## Coiled-coil-helix-coiled-coil-helix domain containing 10 (Chchd10) in Rattus norvegicus

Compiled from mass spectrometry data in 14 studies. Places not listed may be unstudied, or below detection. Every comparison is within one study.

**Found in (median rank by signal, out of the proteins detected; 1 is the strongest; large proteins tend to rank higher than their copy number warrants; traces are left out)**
- heart left ventricle  no. 500 of 1800 (2 studies, 370 to 630)
- left ventricle  no. 910 of 5400 (1 study)
- heart  no. 1000 of 4200 (5 studies, 940 to 2600)
- right ventricle  no. 1300 of 5300 (1 study)
- brain  no. 2200 of 6100 (2 studies, 1600 to 2800)
- right atrium  no. 2300 of 5700 (1 study)
- left atrium  no. 2300 of 5600 (1 study)
- submandibular gland  no. 2200 of 4700 (1 study)
- atrial cardiomyocytes  no. 2300 of 4400 (1 study)

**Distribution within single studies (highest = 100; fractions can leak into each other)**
- left ventricle 100, right ventricle 33, right atrium 24, left atrium 22

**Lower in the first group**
- angiotumoroids of primary rat breast tumor cells co-cultured with adipose-derived microvascular fragments in low-attachment culture vs spheroids of rat adipose-derived microvascular fragments grown in low-attachment culture | angiotumoroid (tumor cells plus microvascular fragments) vs microvascular fragment spheroid | quantified only in MVF spheroid (n=4)
- liver microsomal fraction of adult male Wistar rats | morphine (10 mg/kg daily, 10 days) vs saline control | 2.2× (n=3)

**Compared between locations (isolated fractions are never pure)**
- heart tissue of rats | left atrium vs left ventricle | 4.5× lower (n=3)